== nrdB, R2-like ligand binding oxidase in Mycobacterium tuberculosis [P9WH69] ==

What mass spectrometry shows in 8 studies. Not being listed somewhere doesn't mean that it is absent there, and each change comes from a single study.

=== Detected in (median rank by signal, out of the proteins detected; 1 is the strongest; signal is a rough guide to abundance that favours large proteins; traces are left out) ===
- cultured cells [#860 of 2100 (6 studies, 420 to 1000)]

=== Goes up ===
- acid stress pH 4.5 vs pH 6.5 — cell lysate of Mycobacterium tuberculosis clinical isolate S169 cultures — 2.3x (n=3)
- acid stress pH 4.5 vs pH 6.5 — culture filtrate of Mycobacterium tuberculosis clinical isolate S169 cultures — 2.8x (n=3)

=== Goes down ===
- corramycin (0.125x MIC, 5 d) vs DMSO — Mycobacterium tuberculosis H37Ra cells grown in 7H9 medium with OADC — 3x (n=4)
- streptomycin and telaprevir vs streptomycin alone — cell pellets of Mycobacterium tuberculosis cultures — 1.8x (n=3)